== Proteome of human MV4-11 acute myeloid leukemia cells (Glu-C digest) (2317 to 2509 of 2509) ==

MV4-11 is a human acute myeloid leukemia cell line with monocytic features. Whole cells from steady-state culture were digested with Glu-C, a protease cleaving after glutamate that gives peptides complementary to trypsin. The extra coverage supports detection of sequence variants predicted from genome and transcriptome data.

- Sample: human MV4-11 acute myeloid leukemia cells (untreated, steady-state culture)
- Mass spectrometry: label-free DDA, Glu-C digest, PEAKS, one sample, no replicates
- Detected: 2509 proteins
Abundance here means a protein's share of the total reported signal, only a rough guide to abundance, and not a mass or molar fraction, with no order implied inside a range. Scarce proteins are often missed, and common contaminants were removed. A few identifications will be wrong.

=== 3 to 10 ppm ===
- ABHD17B, Alpha/beta hydrolase domain-containing protein 17B [Q5VST6]
- ABL1, Tyrosine-protein kinase ABL1 [P00519]
- ABT1, Activator of basal transcription 1 [Q9ULW3]
- AFF4, AF4/FMR2 family member 4 [Q9UHB7]
- AKT2, RAC-beta serine/threonine-protein kinase [P31751]
- ARGLU1, Arginine and glutamate-rich protein 1 [Q9NWB6]
- ARHGAP26, Rho GTPase-activating protein 26 [Q9UNA1]
- ARPC5L, Actin-related protein 2/3 complex subunit 5-like protein [Q9BPX5]
- ATAD1, Outer mitochondrial transmembrane helix translocase [Q8NBU5]
- ATG7, Ubiquitin-like modifier-activating enzyme ATG7 [O95352]
- ATP6V0A1, V-type proton ATPase 116 kDa subunit a 1 [Q93050]
- ATP6V1H, V-type proton ATPase subunit H [Q9UI12]
- BLOC1S1, Biogenesis of lysosome-related organelles complex 1 subunit 1 [P78537]
- BORCS7, BLOC-1-related complex subunit 7 [Q96B45]
- BRF1, Transcription factor IIIB 90 kDa subunit [Q92994]
- C12orf57, Protein C10 [Q99622]
- CASP3, Caspase-3 [P42574]
- CCNT1, Cyclin-T1 [O60563]
- CCZ1, Vacuolar fusion protein CCZ1 homolog [P86791]
- CD180, CD180 antigen [Q99467]
- CDCA8, Borealin [Q53HL2]
- CEBPD, CCAAT/enhancer-binding protein delta [P49716]
- CENPL, Centromere protein L [Q8N0S6]
- CHMP1B, Charged multivesicular body protein 1b [Q7LBR1]
- CLCN7, H(+)/Cl(-) exchange transporter 7 [P51798]
- CNDP2, Cytosolic non-specific dipeptidase [Q96KP4]
- CPM, Carboxypeptidase M [P14384]
- CRYBG3, Very large A-kinase anchor protein [Q68DQ2]
- CTBP1, C-terminal-binding protein 1 [Q13363]
- CTBS, Di-N-acetylchitobiase [Q01459]
- DBR1, Lariat debranching enzyme [Q9UK59]
- DDX50, ATP-dependent RNA helicase DDX50 [Q9BQ39]
- DDX51, ATP-dependent RNA helicase DDX51 [Q8N8A6]
- DHODH, Dihydroorotate dehydrogenase (quinone), mitochondrial [Q02127]
- DMXL1, DmX-like protein 1 [Q9Y485]
- EAF2, ELL-associated factor 2 [Q96CJ1]
- EXOC2, Exocyst complex component 2 [Q96KP1]
- FAM118B, Protein FAM118B [Q9BPY3]
- FAM204A, Protein FAM204A [Q9H8W3]
- FAM32A, Protein FAM32A [Q9Y421]
- FGFR1OP2, FGFR1 oncogene partner 2 [Q9NVK5]
- FLT3, Receptor-type tyrosine-protein kinase FLT3 [P36888]
- FNTA, Protein farnesyltransferase/geranylgeranyltransferase type-1 subunit alpha [P49354]
- FXR2, RNA-binding protein FXR2 [P51116]
- GALK2, N-acetylgalactosamine kinase [Q01415]
- GGA1, ADP-ribosylation factor-binding protein GGA1 [Q9UJY5]
- GOLGA2, Golgin subfamily A member 2 [Q08379]
- GOLM2, Protein GOLM2 [Q6P4E1]
- GRK6, G protein-coupled receptor kinase 6 [P43250]
- GSPT1, Eukaryotic peptide chain release factor GTP-binding subunit ERF3A [P15170]
- GTF2B, Transcription initiation factor IIB [Q00403]
- GTPBP1, GTP-binding protein 1 [O00178]
- H1-1, Histone H1.1 [Q02539]
- HAUS4, HAUS augmin-like complex subunit 4 [Q9H6D7]
- HCFC2, Host cell factor 2 [Q9Y5Z7]
- HDDC3, Guanosine-3',5'-bis(diphosphate) 3'-pyrophosphohydrolase MESH1 [Q8N4P3]
- HECTD1, E3 ubiquitin-protein ligase HECTD1 [Q9ULT8]
- ICAM2, Intercellular adhesion molecule 2 [P13598]
- IFT80, Intraflagellar transport protein 80 homolog [Q9P2H3]
- IMPA2, Inositol monophosphatase 2 [O14732]
- INTS14, Integrator complex subunit 14 [Q96SY0]
- INTS3, Integrator complex subunit 3 [Q68E01]
- IRF4, Interferon regulatory factor 4 [Q15306]
- ISOC2, Isochorismatase domain-containing protein 2 [Q96AB3]
- JMJD1C, Probable JmjC domain-containing histone demethylation protein 2C [Q15652]
- KANSL3, KAT8 regulatory NSL complex subunit 3 [Q9P2N6]
- KDM3A, Lysine-specific demethylase 3A [Q9Y4C1]
- KIF11, Kinesin-like protein KIF11 [P52732]
- KIFC1, Kinesin-like protein KIFC1 [Q9BW19]
- KTI12, Protein KTI12 homolog [Q96EK9]
- LARP7, La-related protein 7 [Q4G0J3]
- LEMD3, Inner nuclear membrane protein Man1 [Q9Y2U8]
- LSM2, U6 snRNA-associated Sm-like protein LSm2 [Q9Y333]
- MAF1, Repressor of RNA polymerase III transcription MAF1 homolog [Q9H063]
- MAN1B1, Endoplasmic reticulum mannosyl-oligosaccharide 1,2-alpha-mannosidase [Q9UKM7]
- MAPKAPK2, MAP kinase-activated protein kinase 2 [P49137]
- MELTF, Melanotransferrin [P08582]
- MEN1, Menin [O00255]
- METTL5, rRNA N(6)-adenosine-methyltransferase METTL5 [Q9NRN9]
- MINDY2, Ubiquitin carboxyl-terminal hydrolase MINDY-2 [Q8NBR6]
- MLKL, Mixed lineage kinase domain-like protein [Q8NB16]
- MMAB, Corrinoid adenosyltransferase MMAB [Q96EY8]
- MMUT, Methylmalonyl-CoA mutase, mitochondrial [P22033]
- MON2, Protein MON2 homolog [Q7Z3U7]
- MRPL40, Large ribosomal subunit protein mL40 [Q9NQ50]
- MRPS9, Small ribosomal subunit protein uS9m [P82933]
- MYG1, MYG1 exonuclease [Q9HB07]
- N4BP1, NEDD4-binding protein 1 [O75113]
- NCLN, BOS complex subunit NCLN [Q969V3]
- NCOA5, Nuclear receptor coactivator 5 [Q9HCD5]
- NDUFA9, NADH dehydrogenase [ubiquinone] 1 alpha subcomplex subunit 9, mitochondrial [Q16795]
- NSUN4, 5-cytosine rRNA methyltransferase NSUN4 [Q96CB9]
- OGT, UDP-N-acetylglucosamine--peptide N-acetylglucosaminyltransferase 110 kDa subunit [O15294]
- OSBPL8, Oxysterol-binding protein-related protein 8 [Q9BZF1]
- OTUD4, OTU domain-containing protein 4 [Q01804]
- PBRM1, Protein polybromo-1 [Q86U86]
- PBXIP1, Pre-B-cell leukemia transcription factor-interacting protein 1 [Q96AQ6]
- PCBD1, Pterin-4-alpha-carbinolamine dehydratase [P61457]
- PCYOX1L, Prenylcysteine oxidase 1-like [Q8NBM8]
- PCYT1A, Choline-phosphate cytidylyltransferase A [P49585]
- PDCL, Phosducin-like protein [Q13371]
- PDP1, [Pyruvate dehydrogenase [acetyl-transferring]]-phosphatase 1, mitochondrial [Q9P0J1]
- PGM3, Phosphoacetylglucosamine mutase [O95394]
- PHF2, Lysine-specific demethylase PHF2 [O75151]
- PHLDB3, Pleckstrin homology-like domain family B member 3 [Q6NSJ2]
- PHRF1, PHD and RING finger domain-containing protein 1 [Q9P1Y6]
- PIEZO1, Piezo-type mechanosensitive ion channel component 1 [Q92508]
- PIP4K2A, Phosphatidylinositol 5-phosphate 4-kinase type-2 alpha [P48426]
- PLD3, 5'-3' exonuclease PLD3 [Q8IV08]
- PLEKHA2, Pleckstrin homology domain-containing family A member 2 [Q9HB19]
- PLXNA1, Plexin-A1 [Q9UIW2]
- PMM2, Phosphomannomutase 2 [O15305]
- PMPCA, Mitochondrial-processing peptidase subunit alpha [Q10713]
- POLD2, DNA polymerase delta subunit 2 [P49005]
- POLE, DNA polymerase epsilon catalytic subunit A [Q07864]
- POLE4, DNA polymerase epsilon subunit 4 [Q9NR33]
- POLR1C, DNA-directed RNA polymerases I and III subunit RPAC1 [O15160]
- PPAT, Amidophosphoribosyltransferase [Q06203]
- PPIL4, Peptidyl-prolyl cis-trans isomerase-like 4 [Q8WUA2]
- PRC1, Protein regulator of cytokinesis 1 [O43663]
- PRKAB1, 5'-AMP-activated protein kinase subunit beta-1 [Q9Y478]
- PRKRA, Interferon-inducible double-stranded RNA-dependent protein kinase activator A [O75569]
- PRPF6, Pre-mRNA-processing factor 6 [O94906]
- RAB11FIP1, Rab11 family-interacting protein 1 [Q6WKZ4]
- RABGAP1, Rab GTPase-activating protein 1 [Q9Y3P9]
- RANBP10, Ran-binding protein 10 [Q6VN20]
- RAP2C, Ras-related protein Rap-2c [Q9Y3L5]
- RBM17, Splicing factor 45 [Q96I25]
- RBM33, RNA-binding protein 33 [Q96EV2]
- RBMX2, RNA-binding motif protein, X-linked 2 [Q9Y388]
- RGS19, Regulator of G-protein signaling 19 [P49795]
- RGS20, Regulator of G-protein signaling 20 [O76081]
- RING1, E3 ubiquitin-protein ligase RING1 [Q06587]
- RNF31, E3 ubiquitin-protein ligase RNF31 [Q96EP0]
- RTF1, RNA polymerase-associated protein RTF1 homolog [Q92541]
- RUNX3, Runt-related transcription factor 3 [Q13761]
- SARDH, Sarcosine dehydrogenase, mitochondrial [Q9UL12]
- SEC23A, Protein transport protein Sec23A [Q15436]
- SEC24D, Protein transport protein Sec24D [O94855]
- SENP6, Sentrin-specific protease 6 [Q9GZR1]
- SERGEF, Secretion-regulating guanine nucleotide exchange factor [Q9UGK8]
- SIGLEC5, Sialic acid-binding Ig-like lectin 5 [O15389]
- SIRT7, NAD-dependent protein deacetylase sirtuin-7 [Q9NRC8]
- SLC12A7, Solute carrier family 12 member 7 [Q9Y666]
- SLC38A1, Sodium-coupled neutral amino acid symporter 1 [Q9H2H9]
- SLC7A6, Y+L amino acid transporter 2 [Q92536]
- SMG7, Nonsense-mediated mRNA decay factor SMG7 [Q92540]
- SPC24, Kinetochore protein Spc24 [Q8NBT2]
- SPR, Sepiapterin reductase [P35270]
- STARD3NL, STARD3 N-terminal-like protein [O95772]
- STT3A, Dolichyl-diphosphooligosaccharide--protein glycosyltransferase subunit STT3A [P46977]
- TAOK1, Serine/threonine-protein kinase TAO1 [Q7L7X3]
- TAP1, Antigen peptide transporter 1 [Q03518]
- TARS2, Threonine--tRNA ligase, mitochondrial [Q9BW92]
- TBP, TATA-box-binding protein [P20226]
- TDRD7, Tudor domain-containing protein 7 [Q8NHU6]
- THOC5, THO complex subunit 5 [Q13769]
- TIMM21, Mitochondrial import inner membrane translocase subunit Tim21 [Q9BVV7]
- TMEM154, Transmembrane protein 154 [Q6P9G4]
- TMEM179B, Transmembrane protein 179B [Q7Z7N9]
- TMF1, TATA element modulatory factor [P82094]
- TONSL, Tonsoku-like protein [Q96HA7]
- TOPBP1, DNA topoisomerase 2-binding protein 1 [Q92547]
- TOR1B, Torsin-1B [O14657]
- TOR2A, Torsin-2A [Q5JU69]
- TP53BP1, TP53-binding protein 1 [Q12888]
- TRPV2, Transient receptor potential cation channel subfamily V member 2 [Q9Y5S1]
- TSG101, Tumor susceptibility gene 101 protein [Q99816]
- TSPYL1, Testis-specific Y-encoded-like protein 1 [Q9H0U9]
- TTC28, Tetratricopeptide repeat protein 28 [Q96AY4]
- TTC7A, Tetratricopeptide repeat protein 7A [Q9ULT0]
- UBAC1, Ubiquitin-associated domain-containing protein 1 [Q9BSL1]
- UBE3A, Ubiquitin-protein ligase E3A [Q05086]
- UBLCP1, Ubiquitin-like domain-containing CTD phosphatase 1 [Q8WVY7]
- UNC119B, Protein unc-119 homolog B [A6NIH7]
- USP4, Ubiquitin carboxyl-terminal hydrolase 4 [Q13107]
- UTP11, Probable U3 small nucleolar RNA-associated protein 11 [Q9Y3A2]
- UTP25, U3 small nucleolar RNA-associated protein 25 homolog [Q68CQ4]
- UTP6, U3 small nucleolar RNA-associated protein 6 homolog [Q9NYH9]
- VAPB, Vesicle-associated membrane protein-associated protein B/C [O95292]
- VIPAS39, Spermatogenesis-defective protein 39 homolog [Q9H9C1]
- VMA22, Vacuolar ATPase assembly protein VMA22 [Q96NT0]
- VPS51, Vacuolar protein sorting-associated protein 51 homolog [Q9UID3]
- WASHC3, WASH complex subunit 3 [Q9Y3C0]
- XRN1, 5'-3' exoribonuclease 1 [Q8IZH2]
- ZC3H13, Zinc finger CCCH domain-containing protein 13 [Q5T200]
- ZFC3H1, Zinc finger C3H1 domain-containing protein [O60293]
- ZHX3, Zinc fingers and homeoboxes protein 3 [Q9H4I2]
- ZNF131, Zinc finger protein 131 [P52739]
- ZNF148, Zinc finger protein 148 [Q9UQR1]
- ZNF217, Zinc finger protein 217 [O75362]
- ZNF460, Zinc finger protein 460 [Q14592]

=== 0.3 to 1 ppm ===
- PCYT1B, Choline-phosphate cytidylyltransferase B [Q9Y5K3]